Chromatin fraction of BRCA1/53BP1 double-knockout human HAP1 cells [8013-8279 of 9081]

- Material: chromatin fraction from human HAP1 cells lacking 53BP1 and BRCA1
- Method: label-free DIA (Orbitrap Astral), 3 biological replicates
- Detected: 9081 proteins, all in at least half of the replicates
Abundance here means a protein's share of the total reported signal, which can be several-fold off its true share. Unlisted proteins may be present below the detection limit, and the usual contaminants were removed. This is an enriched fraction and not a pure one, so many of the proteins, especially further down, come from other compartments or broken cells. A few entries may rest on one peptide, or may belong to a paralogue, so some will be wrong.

8013. Kinesin-like protein KIF18A (KIF18A); 0.93 ppm, usual location: cell projection and ruffle
8014. Zinc finger and BTB domain-containing protein 17 (ZBTB17); 0.93 ppm, usual location: nucleus
8015. Serine/threonine-protein kinase DCLK2 (DCLK2/DCX); 0.93 ppm, usual location: cytoplasm and cytoskeleton
8016. BCL11 transcription factor A (BCL11A); 0.93 ppm, usual location: cytoplasm and nucleus
8017. RNA-binding protein MEX3D (MEX3D); 0.93 ppm, usual location: cytoplasm and nucleus
8018. F-box/LRR-repeat protein 16 (FBXL16); 0.92 ppm
8019. Zinc finger protein 1 homolog (ZFP1); 0.92 ppm, usual location: nucleus
8020. UBX domain-containing protein 2B (UBXN2B); 0.92 ppm, usual location: nucleus and cytoplasm
8021. Zinc finger CCCH domain-containing protein 6 (ZC3H6); 0.92 ppm
8022. E3 ubiquitin-protein ligase MIB2 (MIB2); 0.92 ppm, usual location: cytoplasm and endosome
8023. Trinucleotide repeat-containing gene 6C protein (TNRC6C); 0.92 ppm
8024. Dixin (DIXDC1); 0.92 ppm, usual location: cell junction and focal adhesion
8025. Alsin (ALS2); 0.92 ppm
8026. Serine/threonine-protein kinase 33 (STK33); 0.92 ppm, usual location: cytoplasm and cytoskeleton
8027. Transmembrane protein 186 (TMEM186); 0.91 ppm, usual location: mitochondrion
8028. Multidrug and toxin extrusion protein 1 (SLC47A1); 0.91 ppm, usual location: cell membrane and apical cell membrane
8029. Alpha-methylacyl-CoA racemase (AMACR); 0.91 ppm, usual location: peroxisome and mitochondrion
8030. N-lysine methyltransferase KMT5A (KMT5A); 0.91 ppm, usual location: nucleus and chromosome
8031. Centrosomal protein of 95 kDa (CEP95); 0.91 ppm, usual location: cytoplasm and cytoskeleton
8032. Neurotrophin receptor-interacting factor homolog (ZNF274/ZNF808/ZNF343/…); 0.91 ppm, usual location: cytoplasm and nucleus
8033. E3 ubiquitin-protein ligase TRIM71 (TRIM71); 0.91 ppm, usual location: cytoplasm and p-body
8034. Mpv17-like protein (MPV17L); 0.91 ppm, usual location: peroxisome
8035. UL16-binding protein 3 (ULBP3); 0.91 ppm, usual location: cell membrane
8036. Protocadherin-1 (PCDH1); 0.91 ppm, usual location: cell junction and cell membrane
8037. Cilia- and flagella-associated protein 410 (CFAP410); 0.9 ppm, usual location: mitochondrion and cytoplasm
8038. Transcription initiation factor TFIID subunit 13 (TAF13); 0.9 ppm, usual location: nucleus
8039. Zinc fingers and homeoboxes protein 3 (ZHX3); 0.9 ppm, usual location: nucleus
8040. Solute carrier organic anion transporter family member 4A1 (SLCO4A1); 0.9 ppm, usual location: cell membrane
8041. Probable methyltransferase-like protein 25 (METTL25); 0.9 ppm
8042. Coiled-coil domain-containing protein 71L (CCDC71L); 0.9 ppm
8043. Thioredoxin-like protein 4B (TXNL4B); 0.9 ppm, usual location: nucleus
8044. Homeobox protein Meis3 (MEIS3); 0.9 ppm, usual location: nucleus
8045. WD repeat-containing protein 19 (WDR19); 0.89 ppm, usual location: cell projection and cilium
8046. Kelch-like protein 17 (KLHL17); 0.89 ppm, usual location: postsynaptic density and synapse
8047. Wilms tumor protein (WT1); 0.89 ppm, usual location: nucleus and nucleolus
8048. DNA polymerase kappa (POLK); 0.89 ppm, usual location: nucleus
8049. Protein patched homolog 1 (PTCH1); 0.89 ppm, usual location: cell membrane
8050. Solute carrier family 25 member 35 (SLC25A35); 0.89 ppm, usual location: mitochondrion
8051. Low-density lipoprotein receptor-related protein 10 (LRP10); 0.89 ppm, usual location: membrane and coated pit
8052. tRNA (cytosine(38)-C(5))-methyltransferase (TRDMT1); 0.89 ppm, usual location: cytoplasm
8053. Transient receptor potential cation channel subfamily V member 4 (TRPV4); 0.88 ppm, usual location: cell membrane and apical cell membrane
8054. Guanine nucleotide exchange factor C9orf72 (C9orf72); 0.88 ppm, usual location: cytoplasm and nucleus
8055. Inositol-trisphosphate 3-kinase C (ITPKC); 0.88 ppm, usual location: nucleus and cytoplasm
8056. Vacuolar protein sorting-associated protein 54 (VPS54); 0.88 ppm, usual location: Golgi and membrane
8057. Cytochrome c oxidase assembly protein COX11, mitochondrial (COX11); 0.88 ppm, usual location: mitochondrion
8058. Homeobox protein SIX4 (SIX4); 0.88 ppm, usual location: nucleus and cytoplasm
8059. Calcium-activated potassium channel subunit beta-4 (KCNMB4); 0.88 ppm, usual location: membrane
8060. Treslin (TICRR); 0.88 ppm, usual location: nucleus
8061. Cyclin-dependent kinase 18 (CDK18); 0.88 ppm
8062. Sorting nexin-13 (SNX13); 0.87 ppm, usual location: early endosome membrane
8063. AP-5 complex subunit mu-1 (AP5M1); 0.87 ppm, usual location: cytoplasm and cytosol
8064. MARVEL domain-containing protein 3 (MARVELD3); 0.87 ppm, usual location: membrane and cell junction
8065. Protein argonaute-3 (AGO3); 0.87 ppm, usual location: cytoplasm and p-body
8066. Melanoma antigen preferentially expressed in tumors (PRAME); 0.87 ppm, usual location: nucleus and chromosome
8067. HIG1 domain family member 1C (HIGD1C/HIGD1A); 0.87 ppm, usual location: membrane
8068. FH2 domain-containing protein 1 (FHDC1); 0.87 ppm, usual location: cell projection and cilium
8069. 2-oxoglutarate and iron-dependent oxygenase JMJD4 (JMJD4); 0.87 ppm, usual location: cytoplasm
8070. Bromodomain and WD repeat-containing protein 1 (BRWD1); 0.87 ppm, usual location: cytoplasm and nucleus
8071. Zinc finger MYM-type protein 6 (ZMYM6); 0.86 ppm, usual location: nucleus
8072. Homeobox protein Hox-B13 (HOXB13); 0.86 ppm, usual location: nucleus
8073. Inactive glycosyltransferase 25 family member 3 (CERCAM); 0.86 ppm, usual location: endoplasmic reticulum
8074. Zinc finger BED domain-containing protein 5 (ZBED5); 0.85 ppm
8075. Serine/threonine-protein kinase SIK2 (SIK2); 0.85 ppm, usual location: cytoplasm and endoplasmic reticulum
8076. Transcription initiation factor TFIID subunit 10 (TAF10); 0.85 ppm, usual location: nucleus
8077. Deformed epidermal autoregulatory factor 1 homolog (DEAF1); 0.85 ppm, usual location: nucleus and cytoplasm
8078. ELL-associated factor 2 (EAF2); 0.85 ppm, usual location: nucleus
8079. Zinc finger protein with KRAB and SCAN domains 4 (ZKSCAN4); 0.85 ppm, usual location: nucleus
8080. Ciliary neurotrophic factor receptor subunit alpha (CNTFR); 0.85 ppm, usual location: cell membrane
8081. Homeobox protein Nkx-6.1 (NKX6-1/NKX6-2); 0.85 ppm, usual location: nucleus
8082. Diacylglycerol kinase theta (DGKQ); 0.85 ppm, usual location: cytoplasm and cytosol
8083. F-box only protein 44 (FBXO44); 0.85 ppm
8084. RUN domain-containing protein 1 (RUNDC1); 0.85 ppm
8085. RNA-binding protein 24 (RBM24); 0.84 ppm, usual location: nucleus and cytoplasm
8086. rRNA N(6)-adenosine-methyltransferase ZCCHC4 (ZCCHC4); 0.84 ppm, usual location: nucleus and nucleolus
8087. Membrane progestin receptor alpha (PAQR7); 0.84 ppm, usual location: cell membrane
8088. Centrosomal protein of 290 kDa (CEP290); 0.84 ppm, usual location: cytoplasm and cytoskeleton
8089. NEDD8-conjugating enzyme UBE2F (UBE2F); 0.84 ppm
8090. Carbohydrate sulfotransferase 3 (CHST3); 0.84 ppm, usual location: Golgi
8091. Protein phosphatase 1 regulatory subunit 3D (PPP1R3D); 0.84 ppm
8092. ADP-ribosylation factor 3 (ARF3); 0.84 ppm, usual location: Golgi and cytoplasm
8093. Undifferentiated embryonic cell transcription factor 1 (UTF1); 0.84 ppm, usual location: nucleus
8094. Sestrin-3 (SESN3); 0.84 ppm, usual location: cytoplasm
8095. Zinc finger protein 414 (ZNF414); 0.84 ppm, usual location: nucleus
8096. Protein NYNRIN (NYNRIN); 0.84 ppm, usual location: membrane
8097. Long-chain fatty acid transport protein 6 (SLC27A6); 0.84 ppm, usual location: cell membrane and sarcolemma
8098. Tumor necrosis factor receptor superfamily member 11A (TNFRSF11A); 0.83 ppm, usual location: cell membrane and membrane raft
8099. DnaJ homolog subfamily B member 5 (DNAJB5); 0.83 ppm
8100. Fanconi anemia core complex-associated protein 100 (FAAP100); 0.83 ppm, usual location: nucleus
8101. Zinc finger protein 277 (ZNF277); 0.83 ppm, usual location: nucleus
8102. Zinc finger and BTB domain-containing protein 5 (ZBTB5); 0.83 ppm, usual location: nucleus
8103. Homeodomain-interacting protein kinase 1 (HIPK1/HIPK2/HIPK3); 0.83 ppm, usual location: nucleus and cytoplasm
8104. E3 ubiquitin-protein ligase TRIM8 (TRIM8); 0.83 ppm, usual location: cytoplasm and nucleus
8105. Uncharacterized protein C1orf159 (C1orf159); 0.83 ppm, usual location: membrane
8106. Gamma-aminobutyric acid receptor subunit alpha-5 (GABRA5); 0.82 ppm, usual location: postsynaptic cell membrane and cell membrane
8107. DNA helicase B (HELB); 0.82 ppm, usual location: nucleus and cytoplasm
8108. Carbohydrate sulfotransferase 11 (CHST11); 0.82 ppm, usual location: Golgi
8109. Protein fem-1 homolog A (FEM1A); 0.82 ppm, usual location: mitochondrion and cytoplasm
8110. Arylsulfatase A (ARSA); 0.82 ppm, usual location: endoplasmic reticulum and lysosome
8111. Protein FAM83G (FAM83G); 0.82 ppm, usual location: cytoplasm and cytosol
8112. Single-strand selective monofunctional uracil DNA glycosylase (SMUG1); 0.82 ppm, usual location: nucleus
8113. Protein FAM89A (FAM89A); 0.82 ppm
8114. F-box/WD repeat-containing protein 5 (FBXW5); 0.82 ppm, usual location: cytoplasm
8115. Leucine zipper putative tumor suppressor 3 (LZTS3); 0.82 ppm, usual location: synapse and postsynaptic density
8116. Low-density lipoprotein receptor-related protein 5 (LRP5); 0.82 ppm, usual location: membrane and endoplasmic reticulum
8117. DET1 homolog (DET1); 0.82 ppm, usual location: nucleus
8118. Activin receptor type-2B (ACVR2B); 0.82 ppm, usual location: cell membrane
8119. Protein KHNYN (KHNYN); 0.82 ppm
8120. SNF-related serine/threonine-protein kinase (SNRK); 0.81 ppm, usual location: nucleus
8121. Proprotein convertase subtilisin/kexin type 6 (PCSK6); 0.81 ppm, usual location: secreted and endoplasmic reticulum
8122. Homeobox protein DLX-1 (DLX1); 0.81 ppm, usual location: nucleus
8123. Suppressor of cytokine signaling 6 (SOCS6); 0.81 ppm
8124. StAR-related lipid transfer protein 3 (STARD3); 0.81 ppm, usual location: late endosome membrane
8125. DDB1- and CUL4-associated factor 15 (DCAF15); 0.81 ppm
8126. Centrosomal AT-AC splicing factor (CENATAC); 0.81 ppm, usual location: cytoplasm and cytoskeleton
8127. Synaptojanin-2 (SYNJ2); 0.81 ppm, usual location: cytoplasm and cell membrane
8128. Peroxynitrite isomerase THAP4 (THAP4); 0.81 ppm, usual location: cytoplasm and nucleus
8129. Ligand-dependent nuclear receptor corepressor-like protein (LCORL); 0.8 ppm, usual location: nucleus
8130. Interferon alpha-inducible protein 27-like protein 2 (IFI27L2); 0.8 ppm, usual location: mitochondrion
8131. Fibrosin-1-like protein (FBRSL1); 0.8 ppm
8132. RUN and FYVE domain-containing protein 2 (RUFY2); 0.8 ppm, usual location: nucleus
8133. Magnesium transporter MRS2 homolog, mitochondrial (MRS2); 0.8 ppm, usual location: mitochondrion
8134. E3 ubiquitin-protein ligase CBL-B (CBLB); 0.8 ppm, usual location: cytoplasm
8135. Uncharacterized protein KIAA1958 (KIAA1958); 0.8 ppm
8136. Period circadian protein homolog 1 (PER1); 0.79 ppm, usual location: nucleus and cytoplasm
8137. Ras association domain-containing protein 2 (RASSF2); 0.79 ppm, usual location: nucleus and cytoplasm
8138. Sodium channel and clathrin linker 1 (SCLT1); 0.79 ppm, usual location: cytoplasm and cytoskeleton
8139. LIM domain-containing protein 2 (LIMD2); 0.79 ppm, usual location: cytoplasm and nucleus
8140. Gap junction gamma-1 protein (GJC1); 0.78 ppm, usual location: cell membrane and cell junction
8141. Probable E3 ubiquitin-protein ligase HERC3 (HERC3); 0.78 ppm, usual location: cytoplasm and cytoplasmic vesicle
8142. Matrix metalloproteinase-24 (MMP24); 0.78 ppm, usual location: cell membrane and Golgi
8143. Leucine-rich repeat-containing protein 28 (LRRC28); 0.78 ppm
8144. Zinc finger and SCAN domain-containing protein 21 (ZSCAN21); 0.78 ppm, usual location: nucleus
8145. Zinc finger and BTB domain-containing protein 18 (ZBTB18); 0.78 ppm, usual location: nucleus
8146. Dual specificity tyrosine-phosphorylation-regulated kinase 2 (DYRK2); 0.78 ppm, usual location: cytoplasm and nucleus
8147. Rho GTPase-activating protein SYDE1 (SYDE1); 0.77 ppm
8148. DNA annealing helicase and endonuclease ZRANB3 (ZRANB3); 0.77 ppm, usual location: nucleus and chromosome
8149. Dachshund homolog 2 (DACH2); 0.77 ppm, usual location: nucleus
8150. Zinc finger protein 800 (ZNF800); 0.77 ppm, usual location: nucleus
8151. Neurite extension and migration factor (NEXMIF); 0.77 ppm, usual location: nucleus and cytoplasm
8152. DDB1- and CUL4-associated factor 12 (DCAF12); 0.77 ppm, usual location: cytoplasm and cytoskeleton
8153. Inhibitor of Bruton tyrosine kinase (IBTK); 0.77 ppm, usual location: cytoplasm and membrane
8154. Partitioning defective 6 homolog alpha (PARD6A); 0.76 ppm, usual location: cytoplasm and cell membrane
8155. Alpha-mannosidase 2C1 (MAN2C1); 0.76 ppm, usual location: cytoplasm
8156. Phenazine biosynthesis-like domain-containing protein (PBLD); 0.76 ppm
8157. TOX high mobility group box family member 3 (TOX3); 0.76 ppm, usual location: nucleus
8158. FRAS1-related extracellular matrix protein 2 (FREM2); 0.76 ppm, usual location: cell membrane
8159. DEP domain-containing protein 7 (DEPDC7); 0.76 ppm
8160. Filamin-A-interacting protein 1 (FILIP1); 0.76 ppm, usual location: cytoplasm and cytoskeleton
8161. 5'-AMP-activated protein kinase subunit gamma-2 (PRKAG2); 0.75 ppm
8162. Fanconi anemia core complex-associated protein 24 (FAAP24); 0.75 ppm, usual location: nucleus
8163. Signal peptide peptidase-like 2A (SPPL2A); 0.75 ppm, usual location: late endosome membrane and lysosome
8164. Arf-GAP with Rho-GAP domain, ANK repeat and PH domain-containing protein 3 (ARAP3); 0.75 ppm, usual location: cytoplasm and cytoskeleton
8165. Vacuolar fusion protein MON1 homolog A (MON1A); 0.75 ppm
8166. Gasdermin-A (GSDMA); 0.75 ppm, usual location: cytoplasm and perinuclear region
8167. Grainyhead-like protein 1 homolog (GRHL1); 0.75 ppm, usual location: nucleus
8168. Transcription factor AP-2-alpha (TFAP2A); 0.75 ppm, usual location: nucleus
8169. Ras-related protein Rab-4B (RAB4B); 0.75 ppm, usual location: cell membrane and early endosome membrane
8170. Zinc finger protein 584 (ZNF584); 0.74 ppm, usual location: nucleus
8171. Nicotinamide/nicotinic acid mononucleotide adenylyltransferase 1 (NMNAT1); 0.74 ppm, usual location: nucleus
8172. Transcription factor SOX-12 (SOX12/SOX4/SOX11); 0.74 ppm, usual location: nucleus
8173. Folliculin-interacting protein 2 (FNIP2); 0.74 ppm, usual location: lysosome and cytoplasm
8174. Zinc finger protein 64 (ZFP64); 0.74 ppm, usual location: nucleus
8175. Protein Aster-B (GRAMD1B); 0.74 ppm, usual location: endoplasmic reticulum and cell membrane
8176. Glutathione S-transferase Mu 3 (GSTM3); 0.74 ppm, usual location: cytoplasm
8177. Semaphorin-4F (SEMA4F); 0.74 ppm, usual location: cell membrane and postsynaptic density
8178. Reversion-inducing cysteine-rich protein with Kazal motifs (RECK); 0.74 ppm, usual location: cell membrane
8179. STE20-related kinase adapter protein beta (STRADB); 0.73 ppm, usual location: nucleus and cytoplasm
8180. Zinc finger and BTB domain-containing protein 7B (ZBTB7B); 0.73 ppm, usual location: nucleus
8181. Ubiquitin-conjugating enzyme E2 E1 (UBE2E1); 0.73 ppm, usual location: nucleus
8182. Leukocyte receptor cluster member 9 (LENG9); 0.73 ppm
8183. Solute carrier family 35 member F1 (SLC35F1); 0.73 ppm, usual location: cytoplasmic vesicle and secretory vesicle
8184. Phosphatidate phosphatase LPIN2 (LPIN2); 0.73 ppm, usual location: nucleus and cytoplasm
8185. Methyl-CpG-binding domain protein 4 (MBD4); 0.72 ppm, usual location: nucleus
8186. Ran guanine nucleotide release factor (RANGRF); 0.72 ppm, usual location: nucleus and cytoplasm
8187. Zinc finger protein 813 (ZNF813/ZNF845/ZNF761/…); 0.72 ppm, usual location: nucleus
8188. Calcineurin B homologous protein 3 (TESC); 0.72 ppm, usual location: nucleus and cytoplasm
8189. Guanine nucleotide exchange factor for Rab-3A (RAB3IL1); 0.72 ppm
8190. 14-3-3 protein sigma (SFN); 0.72 ppm, usual location: cytoplasm and nucleus
8191. Zinc finger protein 511 (ZNF511); 0.72 ppm, usual location: nucleus
8192. Nidogen-2 (NID2); 0.72 ppm, usual location: secreted and extracellular space
8193. Roundabout homolog 2 (ROBO2); 0.72 ppm, usual location: membrane
8194. Transmembrane protein 53 (TMEM53); 0.72 ppm, usual location: nucleus
8195. GEL complex subunit OPTI (RAB5IF); 0.72 ppm, usual location: endoplasmic reticulum and mitochondrion
8196. Choline transporter-like protein 3 (SLC44A3); 0.72 ppm, usual location: membrane
8197. Transmembrane protein 39A (TMEM39A); 0.71 ppm, usual location: endoplasmic reticulum
8198. Zinc finger protein 557 (ZNF557); 0.71 ppm, usual location: nucleus
8199. Jerky protein homolog-like (JRKL); 0.71 ppm, usual location: nucleus
8200. LYR motif-containing protein 1 (LYRM1); 0.71 ppm, usual location: nucleus
8201. UNC93-like protein MFSD11 (MFSD11); 0.71 ppm, usual location: membrane
8202. Zinc finger protein 407 (ZNF407); 0.71 ppm, usual location: nucleus
8203. E3 ubiquitin-protein ligase RNF187 (RNF187); 0.71 ppm, usual location: cytoplasm and nucleus
8204. Ankyrin repeat domain-containing protein 13C (ANKRD13C); 0.71 ppm, usual location: endoplasmic reticulum
8205. Alpha-tocopherol transfer protein-like (TTPAL); 0.71 ppm
8206. Mucolipin-1 (MCOLN1); 0.7 ppm, usual location: late endosome membrane and lysosome
8207. Zinc finger protein 827 (ZNF827); 0.7 ppm, usual location: nucleus and chromosome
8208. Transmembrane protein 98 (TMEM98); 0.7 ppm, usual location: cell membrane and secreted
8209. Cytochrome P450 4V2 (CYP4V2); 0.7 ppm, usual location: endoplasmic reticulum
8210. Epithelial discoidin domain-containing receptor 1 (DDR1); 0.7 ppm, usual location: cell membrane and secreted
8211. BTB/POZ domain-containing protein 7 (BTBD7); 0.7 ppm, usual location: nucleus
8212. Forkhead box protein C1 (FOXC1); 0.7 ppm, usual location: nucleus
8213. Protein MTSS 2 (MTSS2); 0.7 ppm, usual location: cytoplasm and cell projection
8214. Protein FAM117A (FAM117A); 0.7 ppm
8215. Nucleotide sugar transporter SLC35D2 (SLC35D2); 0.69 ppm, usual location: Golgi
8216. Ras-related protein Rab-40C (RAB40C/RAB40B); 0.69 ppm, usual location: cell membrane and cytoplasm
8217. E3 ubiquitin-protein ligase E3D (UBE3D); 0.69 ppm, usual location: cytoplasm
8218. NmrA-like family domain-containing protein 1 (NMRAL1); 0.69 ppm, usual location: cytoplasm and perinuclear region
8219. GEM-interacting protein (GMIP); 0.68 ppm
8220. Zinc finger and BTB domain-containing protein 38 (ZBTB38); 0.68 ppm, usual location: nucleus and chromosome
8221. Nuclear envelope phosphatase-regulatory subunit 1 (CNEP1R1); 0.68 ppm, usual location: nucleus and cytoplasm
8222. Regulator of telomere elongation helicase 1 (RTEL1); 0.68 ppm, usual location: nucleus
8223. Small G protein signaling modulator 3 (SGSM3); 0.68 ppm, usual location: cytoplasm
8224. Protein N-terminal asparagine amidohydrolase (NTAN1); 0.68 ppm, usual location: cytoplasm
8225. Intraflagellar transport protein 140 homolog (IFT140); 0.68 ppm, usual location: cytoplasm and cytoskeleton
8226. Carbohydrate sulfotransferase 7 (CHST7); 0.68 ppm, usual location: Golgi
8227. Plasmolipin (PLLP); 0.68 ppm, usual location: cell membrane and myelin membrane
8228. Circadian locomoter output cycles protein kaput (CLOCK); 0.68 ppm, usual location: nucleus and cytoplasm
8229. SOSS complex subunit C (INIP); 0.68 ppm, usual location: nucleus
8230. Olfactomedin-like protein 2A (OLFML2A); 0.68 ppm, usual location: secreted
8231. Battenin (CLN3); 0.67 ppm, usual location: lysosome and late endosome
8232. RWD domain-containing protein 2A (RWDD2A); 0.67 ppm
8233. Ectonucleoside triphosphate diphosphohydrolase 7 (ENTPD7); 0.67 ppm, usual location: cytoplasmic vesicle membrane
8234. Trafficking kinesin-binding protein 1 (TRAK1); 0.67 ppm, usual location: cytoplasm and nucleus
8235. Zinc phosphodiesterase ELAC protein 1 (ELAC1); 0.67 ppm, usual location: cytoplasm and cytosol
8236. Armadillo repeat-containing X-linked protein 5 (ARMCX5); 0.67 ppm
8237. Kinesin heavy chain isoform 5A (KIF5A); 0.67 ppm, usual location: cytoplasm and perinuclear region
8238. Dol-P-Glc:Glc(2)Man(9)GlcNAc(2)-PP-Dol alpha-1,2-glucosyltransferase (ALG10); 0.66 ppm, usual location: endoplasmic reticulum
8239. Galactose-1-phosphate uridylyltransferase (GALT); 0.66 ppm
8240. Zinc finger protein 174 (ZNF174); 0.66 ppm, usual location: nucleus
8241. Zinc finger MYM-type protein 5 (ZMYM5); 0.66 ppm, usual location: nucleus
8242. Glutathione S-transferase Mu 2 (GSTM2); 0.66 ppm, usual location: cytoplasm
8243. Zinc finger protein 852 (ZNF852); 0.66 ppm, usual location: nucleus
8244. Fibroblast growth factor receptor-like 1 (FGFRL1); 0.65 ppm, usual location: membrane
8245. Signal-induced proliferation-associated 1-like protein 2 (SIPA1L2); 0.65 ppm
8246. Forkhead box protein O3 (FOXO3/FOXO3B); 0.65 ppm, usual location: cytoplasm and cytosol
8247. Ankyrin repeat and SAM domain-containing protein 6 (ANKS6); 0.65 ppm, usual location: cell projection and cilium
8248. Protein FAM107B (FAM107B); 0.65 ppm
8249. E3 ubiquitin-protein ligase RNF6 (RNF6); 0.65 ppm, usual location: nucleus and cytoplasm
8250. F-box only protein 31 (FBXO31); 0.65 ppm, usual location: cytoplasm and cytoskeleton
8251. Neuromedin-U (NMU); 0.65 ppm, usual location: secreted
8252. Potassium channel subfamily K member 2 (KCNK2); 0.65 ppm, usual location: cell membrane and endoplasmic reticulum
8253. Neuroepithelial cell-transforming gene 1 protein (NET1); 0.64 ppm, usual location: cytoplasm and nucleus
8254. Mammalian ependymin-related protein 1 (EPDR1); 0.64 ppm, usual location: lysosome and secreted
8255. Transmembrane protein 9B (TMEM9B); 0.64 ppm, usual location: lysosome and early endosome membrane
8256. Tumor necrosis factor receptor superfamily member 19L (RELT); 0.64 ppm, usual location: cell membrane and cytoplasm
8257. Synaptogyrin-3 (SYNGR3); 0.64 ppm, usual location: cytoplasmic vesicle and secretory vesicle
8258. Protein C19orf12 (C19orf12); 0.64 ppm, usual location: mitochondrion and endoplasmic reticulum
8259. Prospero homeobox protein 1 (PROX1); 0.64 ppm, usual location: nucleus
8260. Gametogenetin-binding protein 2 (GGNBP2); 0.64 ppm, usual location: cytoplasmic vesicle
8261. ER degradation-enhancing alpha-mannosidase-like protein 1 (EDEM1); 0.64 ppm, usual location: endoplasmic reticulum
8262. Kinase suppressor of Ras 1 (KSR1); 0.64 ppm, usual location: cytoplasm and membrane
8263. Calcium and integrin-binding protein 1 (CIB1); 0.64 ppm, usual location: membrane and cell membrane
8264. Ras GTPase-activating protein 2 (RASA2); 0.64 ppm, usual location: cytoplasm and perinuclear region
8265. Serine/threonine-protein kinase 36 (STK36); 0.63 ppm, usual location: cytoplasm and nucleus
8266. Neural cell adhesion molecule L1 (L1CAM); 0.63 ppm, usual location: cell membrane and cell projection
8267. E3 ubiquitin-protein ligase Jade-2 (JADE2); 0.63 ppm
8268. 2-5A-dependent ribonuclease (RNASEL); 0.63 ppm, usual location: cytoplasm and mitochondrion
8269. Kelch domain-containing protein 10 (KLHDC10); 0.63 ppm, usual location: nucleus and cytoplasm
8270. Polyadenylate-binding protein 1-like 2 (PABPC1L2A); 0.63 ppm
8271. Insulin gene enhancer protein ISL-2 (ISL2); 0.63 ppm, usual location: nucleus
8272. Nuclear factor interleukin-3-regulated protein (NFIL3); 0.63 ppm, usual location: nucleus
8273. Zinc finger MYND domain-containing protein 19 (ZMYND19); 0.63 ppm, usual location: cytoplasm and cell membrane
8274. Ubiquitin carboxyl-terminal hydrolase MINDY-1 (MINDY1); 0.63 ppm
8275. SPRY domain-containing SOCS box protein 3 (SPSB3); 0.63 ppm, usual location: nucleus
8276. Megakaryocyte-associated tyrosine-protein kinase (MATK); 0.62 ppm, usual location: cytoplasm and membrane
8277. BTB/POZ domain-containing protein KCTD8 (KCTD8); 0.62 ppm, usual location: presynaptic cell membrane and postsynaptic cell membrane
8278. Ephexin-1 (NGEF); 0.62 ppm, usual location: cytoplasm and membrane
8279. Amphoterin-induced protein 1 (AMIGO1); 0.62 ppm, usual location: cell membrane and perikaryon